**Human iPSC-derived kidney organoids at day 34 versus day 22 of culture (1 to 304 of 912)**

Kidney organoids derived from human induced pluripotent stem cells are usually analysed around day 21 to 22 of differentiation. Here organoids kept in culture to day 34 were compared with day-22 organoids to see how extended culture reshapes the proteome, with a particular interest in glomerular basement membrane maturation. Organoids contain several cell types, including podocytes, tubular epithelium and stromal cells, whose proportions can change over time.

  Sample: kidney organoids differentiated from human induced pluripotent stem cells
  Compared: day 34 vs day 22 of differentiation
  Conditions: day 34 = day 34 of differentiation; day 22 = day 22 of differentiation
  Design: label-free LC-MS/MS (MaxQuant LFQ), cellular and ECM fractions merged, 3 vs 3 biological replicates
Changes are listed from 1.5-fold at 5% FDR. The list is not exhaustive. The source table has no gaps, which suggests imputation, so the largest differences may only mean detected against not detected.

Of 4224 proteins compared, 431 were higher and 481 lower in “day 34” than in “day 22”.

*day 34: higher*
  MATN2 [O00339]: 100-fold, 3/3 agree
  OGN [P20774]: 81-fold, 3/3 agree
  SYNPO2 [Q9UMS6]: 38-fold, 3/3 agree
  COL21A1 [Q96P44]: 38-fold, 3/3 agree
  ASPN [Q9BXN1]: 38-fold, 3/3 agree
  CYP1B1 [Q53TK1]: 36-fold, 3/3 agree
  THSD4 [Q6ZMP0]: 30-fold, 3/3 agree
  PRELP [P51888]: 28-fold, 3/3 agree
  SFRP1 [Q8N474]: 27-fold, 3/3 agree
  CRYAB [P02511]: 24-fold, 3/3 agree
  FAP [Q12884]: 23-fold, 3/3 agree
  DCN [P07585]: 22-fold, 3/3 agree
  COL7A1/GRIK5 [Q02388]: 21-fold, 3/3 agree
  OLFML1 [Q6UWY5]: 21-fold, 3/3 agree
  NTM [Q9P121]: 17-fold, 3/3 agree
  LRRC17 [Q8N6Y2]: 17-fold, 3/3 agree
  LUM [P51884]: 16-fold, 3/3 agree
  COL3A1 [P02461]: 16-fold, 3/3 agree
  COL16A1 [Q07092]: 16-fold, 3/3 agree
  PDE5A [O76074]: 14-fold, 3/3 agree
  NFIB [O00712]: 13-fold, 3/3 agree
  MYH3 [P11055]: 12-fold, 3/3 agree
  MVK [Q03426]: 11-fold, 3/3 agree
  CD109 [Q6YHK3]: 11-fold, 3/3 agree
  GBP1 [P32455]: 10-fold, 3/3 agree
  TNC [P24821]: 9.8-fold, 3/3 agree
  COL1A2 [P08123]: 8.7-fold, 3/3 agree
  FBN1 [P35555]: 8.6-fold, 3/3 agree
  PTPRG [P23470]: 8.5-fold, 3/3 agree
  COL1A1 [P02452]: 8.5-fold, 3/3 agree
  ACTA2/ACTG2 [P62736]: 8-fold, 3/3 agree
  CNTNAP1 [P78357]: 7.9-fold, 3/3 agree
  IGFBP5 [P24593]: 7.8-fold, 3/3 agree
  COL6A2 [P12110]: 7.8-fold, 3/3 agree
  EMILIN1 [Q9Y6C2]: 7.7-fold, 3/3 agree
  SYK [P43405]: 7.6-fold, 3/3 agree
  LGALS1 [P09382]: 7.4-fold, 3/3 agree
  LTBP4 [Q8N2S1]: 7.3-fold, 3/3 agree
  NFIA [Q12857]: 7.3-fold, 3/3 agree
  TMEM119 [Q4V9L6]: 7.3-fold, 3/3 agree
  ADGRE5 [P48960]: 7.3-fold, 3/3 agree
  COL5A2 [P05997]: 6.7-fold, 3/3 agree
  COL6A1 [P12109]: 6.6-fold, 3/3 agree
  PLS3 [P13797]: 6.6-fold, 3/3 agree
  COL6A3 [P12111]: 6.6-fold, 3/3 agree
  FBN2 [P35556]: 6.5-fold, 3/3 agree
  COL5A1 [P20908]: 6.3-fold, 3/3 agree
  ADGRA2 [Q96PE1]: 5.8-fold, 3/3 agree
  PPP1R18 [Q6NYC8]: 5.8-fold, 3/3 agree
  COL11A1 [P12107]: 5.8-fold, 3/3 agree
  TAGLN [Q01995]: 5.7-fold, 3/3 agree
  COL14A1 [Q05707]: 5.4-fold, 3/3 agree
  COL12A1 [Q99715]: 5.4-fold, 3/3 agree
  GLIPR2 [Q9H4G4]: 5.4-fold, 3/3 agree
  CSRP2 [Q16527]: 5.3-fold, 3/3 agree
  CACNA1A [O00555]: 5.3-fold, 3/3 agree
  IDUA [P35475]: 5.2-fold, 3/3 agree
  TGFBI [Q15582]: 5.2-fold, 3/3 agree
  CNRIP1 [Q96F85]: 5-fold, 3/3 agree
  IGLON5 [A6NGN9]: 5-fold, 3/3 agree
  KIAA1210 [Q9ULL0]: 4.9-fold, 3/3 agree
  ACTC1 [P68032]: 4.9-fold, 3/3 agree
  CDH11 [P55287]: 4.8-fold, 3/3 agree
  VAT1L [Q9HCJ6]: 4.7-fold, 3/3 agree
  CAMK1D [Q8IU85]: 4.7-fold, 3/3 agree
  AEBP1 [Q8IUX7]: 4.7-fold, 3/3 agree
  FMOD [Q06828]: 4.7-fold, 3/3 agree
  CRABP1 [P29762]: 4.6-fold, 3/3 agree
  TUBA4A [P68366]: 4.6-fold, 3/3 agree
  MALT1 [Q9UDY8]: 4.6-fold, 3/3 agree
  ISLR [O14498]: 4.6-fold, 3/3 agree
  HIC1 [Q14526]: 4.6-fold, 3/3 agree
  FMNL2 [Q96PY5]: 4.5-fold, 3/3 agree
  TUBB3 [Q13509]: 4.4-fold, 3/3 agree
  CACNA2D2 [Q9NY47]: 4.4-fold, 3/3 agree
  ANPEP [P15144]: 4.3-fold, 3/3 agree
  BGN [P21810]: 4.2-fold, 3/3 agree
  UGDH [O60701]: 4.1-fold, 3/3 agree
  PTBP2 [Q9UKA9]: 4-fold, 3/3 agree
  OLFML3 [Q9NRN5]: 4-fold, 3/3 agree
  STK26 [Q9P289]: 3.9-fold, 3/3 agree
  SULT1E1 [P49888]: 3.9-fold, 3/3 agree
  ALDH1A2 [O94788]: 3.8-fold, 3/3 agree
  PRTFDC1 [Q9NRG1]: 3.8-fold, 3/3 agree
  ADA [P00813]: 3.8-fold, 3/3 agree
  PRNP [Q6SES1]: 3.7-fold, 3/3 agree
  MARVELD1 [Q9BSK0]: 3.6-fold, 3/3 agree
  FBN3 [Q75N90]: 3.6-fold, 3/3 agree
  FN1 [P02751]: 3.6-fold, 3/3 agree
  MAP1LC3A [Q9H492]: 3.6-fold, 3/3 agree
  TMSB4X [P62328]: 3.5-fold, 3/3 agree
  MOXD1 [Q6UVY6]: 3.5-fold, 3/3 agree
  HSPA12B [Q96MM6]: 3.5-fold, 3/3 agree
  CEP170 [Q5SW79]: 3.4-fold, 3/3 agree
  STK38 [Q15208]: 3.4-fold, 3/3 agree
  UCHL1 [P09936]: 3.4-fold, 3/3 agree
  POSTN [Q15063]: 3.4-fold, 3/3 agree
  NENF [Q9UMX5]: 3.4-fold, 3/3 agree
  LOXL2 [Q9Y4K0]: 3.3-fold, 3/3 agree
  PDGFRA [P16234]: 3.3-fold, 3/3 agree
  FHL1 [Q13642]: 3.3-fold, 3/3 agree
  POGLUT3 [Q7Z4H8]: 3.3-fold, 3/3 agree
  ACTN1 [P12814]: 3.2-fold, 3/3 agree
  CNTFR [P26992]: 3.2-fold, 3/3 agree
  NCAM1 [P13591]: 3.2-fold, 3/3 agree
  GPC1 [P35052]: 3.2-fold, 3/3 agree
  PCOLCE [Q15113]: 3.2-fold, 3/3 agree
  GUCY1B1 [Q02153]: 3.1-fold, 3/3 agree
  LSAMP [Q13449]: 3.1-fold, 3/3 agree
  HTRA3 [P83110]: 3.1-fold, 3/3 agree
  PACSIN1 [Q9BY11]: 3.1-fold, 3/3 agree
  CSRP1 [P21291]: 3.1-fold, 3/3 agree
  GAS1 [P54826]: 3-fold, 3/3 agree
  SEPTIN10 [Q9P0V9]: 3-fold, 3/3 agree
  LGALS3 [P17931]: 3-fold, 3/3 agree
  TMEM43 [Q9BTV4]: 2.9-fold, 3/3 agree
  TUBB6 [Q9BUF5]: 2.8-fold, 3/3 agree
  SRM [P19623]: 2.8-fold, 3/3 agree
  SEPTIN5 [Q99719]: 2.8-fold, 3/3 agree
  BCAT1 [P54687]: 2.7-fold, 3/3 agree
  MAP1B [P46821]: 2.7-fold, 3/3 agree
  RDH10 [Q8IZV5]: 2.7-fold, 3/3 agree
  MAP2K1 [Q02750]: 2.7-fold, 3/3 agree
  PGM5 [Q15124]: 2.7-fold, 3/3 agree
  HEPH [Q9BQS7]: 2.7-fold, 3/3 agree
  NUDT1 [P36639]: 2.7-fold, 3/3 agree
  KANK2 [Q63ZY3]: 2.6-fold, 3/3 agree
  FZD1 [Q9UP38]: 2.6-fold, 3/3 agree
  GPC4 [O75487]: 2.6-fold, 3/3 agree
  MRI1 [Q9BV20]: 2.6-fold, 3/3 agree
  STAT3 [P40763]: 2.6-fold, 3/3 agree
  ITPA [Q9BY32]: 2.6-fold, 3/3 agree
  PTK7 [Q13308]: 2.6-fold, 3/3 agree
  FBLN1 [P23142]: 2.6-fold, 3/3 agree
  TBL1X/TBL1Y [O60907]: 2.6-fold, 3/3 agree
  CYGB [Q8WWM9]: 2.6-fold, 3/3 agree
  FABP5 [Q01469]: 2.6-fold, 3/3 agree
  EDNRA [P25101]: 2.6-fold, 3/3 agree
  KCTD12 [Q96CX2]: 2.6-fold, 3/3 agree
  CRIP1 [P50238]: 2.5-fold, 3/3 agree
  TPBG [Q13641]: 2.5-fold, 3/3 agree
  TUBB [P07437]: 2.5-fold, 3/3 agree
  G3BP2 [Q9UN86]: 2.5-fold, 3/3 agree
  DES [P17661]: 2.5-fold, 3/3 agree
  FHL2 [Q14192]: 2.5-fold, 3/3 agree
  PTGIS [Q16647]: 2.5-fold, 3/3 agree
  AKAP12 [Q02952]: 2.4-fold, 3/3 agree
  ARAP1 [Q96P48]: 2.4-fold, 3/3 agree
  ACSS2 [Q9NR19]: 2.4-fold, 3/3 agree
  ITGA2 [P17301]: 2.4-fold, 3/3 agree
  ACSS3 [Q9H6R3]: 2.4-fold, 3/3 agree
  THY1 [P04216]: 2.4-fold, 3/3 agree

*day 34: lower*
  LRP2 [P98164]: 520-fold, 3/3 agree
  NPHS1 [O60500]: 71-fold, 3/3 agree
  FREM2 [Q5SZK8]: 45-fold, 3/3 agree
  MAGI2 [Q86UL8]: 37-fold, 3/3 agree
  TGFBR3 [Q03167]: 33-fold, 3/3 agree
  PARD3B [Q8TEW8]: 33-fold, 3/3 agree
  THSD7A [Q9UPZ6]: 29-fold, 3/3 agree
  NPHS2 [Q9NP85]: 26-fold, 3/3 agree
  DDN [B9EGD7]: 23-fold, 3/3 agree
  KIRREL1 [Q96J84]: 20-fold, 3/3 agree
  ITGB3 [P05106]: 16-fold, 3/3 agree
  PDLIM2 [Q96JY6]: 15-fold, 3/3 agree
  CLEC18A [A5D8T8]: 12-fold, 3/3 agree
  CRB2 [Q5IJ48]: 11-fold, 3/3 agree
  GFRA3 [O60609]: 10-fold, 3/3 agree
  LGALS2 [P05162]: 10-fold, 3/3 agree
  PALS1 [Q8N3R9]: 9.8-fold, 3/3 agree
  ST6GALNAC3 [Q8NDV1]: 9.1-fold, 3/3 agree
  SFXN2 [Q96NB2]: 8.7-fold, 3/3 agree
  FYN [P06241]: 8.6-fold, 3/3 agree
  SYNE3 [Q6ZMZ3]: 8.4-fold, 3/3 agree
  SBSPON [Q8IVN8]: 8.3-fold, 3/3 agree
  ROBO2 [Q9HCK4]: 8-fold, 3/3 agree
  SQOR [Q9Y6N5]: 8-fold, 3/3 agree
  HNF4A [P41235]: 7.9-fold, 3/3 agree
  MXRA8 [Q9BRK3]: 7.5-fold, 3/3 agree
  CGNL1 [Q0VF96]: 7.5-fold, 3/3 agree
  CALB1 [P05937]: 7.3-fold, 3/3 agree
  PBLD [P30039]: 7.1-fold, 3/3 agree
  PTPRO [Q16827]: 7.1-fold, 3/3 agree
  HTRA1 [Q92743]: 6.9-fold, 3/3 agree
  ENDOG [Q14249]: 6.6-fold, 3/3 agree
  CLIC5 [Q9NZA1]: 6.3-fold, 3/3 agree
  SPOCK2 [Q92563]: 6.1-fold, 3/3 agree
  ACADS [P16219]: 6.1-fold, 3/3 agree
  SNTB1 [Q13884]: 6-fold, 3/3 agree
  APOE [P02649]: 5.9-fold, 3/3 agree
  PODXL [O00592]: 5.8-fold, 3/3 agree
  SLC27A3 [Q5K4L6]: 5.8-fold, 3/3 agree
  ENPEP [Q07075]: 5.7-fold, 3/3 agree
  GLDC [P23378]: 5.7-fold, 3/3 agree
  AGPAT3 [Q9NRZ7]: 5.6-fold, 3/3 agree
  MAOA [P21397]: 5.6-fold, 3/3 agree
  SGCD [Q92629]: 5.5-fold, 3/3 agree
  AGMAT [Q9BSE5]: 5.4-fold, 3/3 agree
  SLC25A20 [O43772]: 5.2-fold, 3/3 agree
  LAMB2 [P55268]: 5.2-fold, 3/3 agree
  STXBP2 [Q15833]: 4.9-fold, 3/3 agree
  CXADR [P78310]: 4.9-fold, 3/3 agree
  UGT3A1 [Q6NUS8]: 4.8-fold, 3/3 agree
  MPDZ [O75970]: 4.8-fold, 3/3 agree
  PKP2 [Q99959]: 4.7-fold, 3/3 agree
  PLTP [P55058]: 4.6-fold, 3/3 agree
  AK4 [P27144]: 4.6-fold, 3/3 agree
  EPS8L2 [Q9H6S3]: 4.6-fold, 3/3 agree
  ITGA3 [P26006]: 4.5-fold, 3/3 agree
  BCAM [P50895]: 4.5-fold, 3/3 agree
  SLC16A3 [O15427]: 4.5-fold, 3/3 agree
  ITGA6 [P23229]: 4.5-fold, 3/3 agree
  SPINT2 [O43291]: 4.4-fold, 3/3 agree
  SLC30A1 [Q9Y6M5]: 4.3-fold, 3/3 agree
  KYAT1 [Q16773]: 4.2-fold, 3/3 agree
  NHERF2 [Q15599]: 4.2-fold, 3/3 agree
  PC [P11498]: 4.2-fold, 3/3 agree
  AMACR [Q9UHK6]: 4.2-fold, 3/3 agree
  NHERF1 [O14745]: 4.1-fold, 3/3 agree
  SYNPO [Q8N3V7]: 4.1-fold, 3/3 agree
  TYRO3 [Q06418]: 4-fold, 3/3 agree
  B4E106 – Monocarboxylate transporter 1: 4-fold, 3/3 agree
  VAMP8 [Q9BV40]: 4-fold, 3/3 agree
  B7Z4C7 – cDNA FLJ57321, moderately similar to Moesin: 3.9-fold, 3/3 agree
  CGN [Q9P2M7]: 3.9-fold, 3/3 agree
  ALDH6A1 [Q02252]: 3.9-fold, 3/3 agree
  SMIM1 [B2RUZ4]: 3.7-fold, 3/3 agree
  KMT5C [Q86Y97]: 3.7-fold, 3/3 agree
  GPD1 [P21695]: 3.7-fold, 3/3 agree
  GATM [P50440]: 3.6-fold, 3/3 agree
  NUP210 [Q8TEM1]: 3.6-fold, 3/3 agree
  NEBL [O76041]: 3.6-fold, 3/3 agree
  ANXA1 [P04083]: 3.5-fold, 3/3 agree
  MAOB [P27338]: 3.4-fold, 3/3 agree
  ITM2B [Q9Y287]: 3.4-fold, 3/3 agree
  ASS1 [P00966]: 3.4-fold, 3/3 agree
  VIL1 [P09327]: 3.4-fold, 3/3 agree
  MT1H/MT1HL1 [P80294]: 3.3-fold, 3/3 agree
  AIG1 [Q9NVV5]: 3.3-fold, 3/3 agree
  CEP135 [Q66GS9]: 3.3-fold, 3/3 agree
  DSP [P15924]: 3.3-fold, 3/3 agree
  DCAF8 [Q5TAQ9]: 3.2-fold, 3/3 agree
  SLC37A4 [O43826]: 3.2-fold, 3/3 agree
  FDXR [P22570]: 3.2-fold, 3/3 agree
  FIP1L1 [A0A994J6C2]: 3.1-fold, 3/3 agree
  ANXA13 [P27216]: 3-fold, 3/3 agree
  ATP6V0D1 [P61421]: 3-fold, 3/3 agree
  ATP2C1 [P98194]: 3-fold, 3/3 agree
  NRIP2 [Q9BQI9]: 3-fold, 3/3 agree
  DHRS7B [Q6IAN0]: 3-fold, 3/3 agree
  TJP1 [Q07157]: 3-fold, 3/3 agree
  CPT1A [P50416]: 3-fold, 3/3 agree
  COA6 [Q5JTJ3]: 3-fold, 3/3 agree
  PDK3 [Q15120]: 2.9-fold, 3/3 agree
  DSG2 [Q14126]: 2.9-fold, 3/3 agree
  KBTBD11 [O94819]: 2.9-fold, 3/3 agree
  FLRT3 [Q9NZU0]: 2.8-fold, 3/3 agree
  PDZK1/PDZK1P1 [Q5T2W1]: 2.8-fold, 3/3 agree
  ATAD1 [Q8NBU5]: 2.8-fold, 3/3 agree
  ITM2C [Q9NQX7]: 2.8-fold, 3/3 agree
  ZNF687 [Q8N1G0]: 2.7-fold, 3/3 agree
  EPPK1 [P58107]: 2.7-fold, 3/3 agree
  PEX14 [O75381]: 2.7-fold, 3/3 agree
  EZR [P15311]: 2.7-fold, 3/3 agree
  ECHDC3 [Q96DC8]: 2.7-fold, 3/3 agree
  EFNB3 [Q15768]: 2.7-fold, 3/3 agree
  ENTPD5 [O75356]: 2.7-fold, 3/3 agree
  AUH [Q13825]: 2.7-fold, 3/3 agree
  PPL [O60437]: 2.7-fold, 3/3 agree
  HPCAL1/HPCA [P37235]: 2.6-fold, 3/3 agree
  HNRNPUL1 [Q9BUJ2]: 2.6-fold, 3/3 agree
  TST [Q16762]: 2.6-fold, 3/3 agree
  BSG [P35613]: 2.6-fold, 3/3 agree
  CRELD1 [Q96HD1]: 2.6-fold, 3/3 agree
  ACAA1 [P09110]: 2.6-fold, 3/3 agree
  PLEC [Q15149]: 2.5-fold, 3/3 agree
  ATP6V0A1 [Q93050]: 2.5-fold, 3/3 agree
  CISD1 [Q9NZ45]: 2.5-fold, 3/3 agree
  LYPLAL1 [Q5VWZ2]: 2.5-fold, 3/3 agree
  TM7SF2 [O76062]: 2.5-fold, 3/3 agree
  MYOF [Q9NZM1]: 2.5-fold, 3/3 agree
  NHLRC3 [Q5JS37]: 2.5-fold, 3/3 agree
  COX5B [P10606]: 2.5-fold, 3/3 agree
  PCSK5 [Q92824]: 2.4-fold, 3/3 agree
  GALNT2 [Q10471]: 2.4-fold, 3/3 agree
  TMEM30A [Q9NV96]: 2.4-fold, 3/3 agree
  GLS [O94925]: 2.4-fold, 3/3 agree
  ACADSB [P45954]: 2.4-fold, 3/3 agree
  CD46 [P15529]: 2.4-fold, 3/3 agree
  LDAH [Q9H6V9]: 2.4-fold, 3/3 agree
  NOL4L [Q96MY1]: 2.4-fold, 3/3 agree
  SLC2A3/SLC2A14 [P11169]: 2.4-fold, 3/3 agree
  DDI2 [Q5TDH0]: 2.4-fold, 3/3 agree
  HMGA1 [P17096]: 2.4-fold, 3/3 agree
  ALPL [P05186]: 2.4-fold, 3/3 agree
  NDUFS4 [O43181]: 2.4-fold, 3/3 agree
  PDLIM5 [Q96HC4]: 2.3-fold, 3/3 agree
  CLPTM1L [Q96KA5]: 2.3-fold, 3/3 agree
  LAMA5 [O15230]: 2.3-fold, 3/3 agree
  ETFDH [Q16134]: 2.3-fold, 3/3 agree
  GHITM [Q9H3K2]: 2.3-fold, 3/3 agree
  ENDOD1 [O94919]: 2.3-fold, 3/3 agree
  RIDA [P52758]: 2.3-fold, 3/3 agree
  PTGR3 [Q8N4Q0]: 2.3-fold, 3/3 agree
  ACOT13 [Q9NPJ3]: 2.3-fold, 3/3 agree

Proteins rising with longer culture are dominated by stromal extracellular matrix: small leucine-rich proteoglycans (mimecan, asporin, prolargin, decorin, lumican), collagens I and III, and fibroblast activation protein. Those falling include podocyte slit-diaphragm and foot-process proteins (nephrin, podocin, KIRREL1, dendrin, MAGI2) and the proximal-tubule receptor megalin (LRP2). These shifts probably reflect, at least in part, a change in cell composition, with stromal expansion and reduced nephron epithelium, in addition to regulation within individual cells.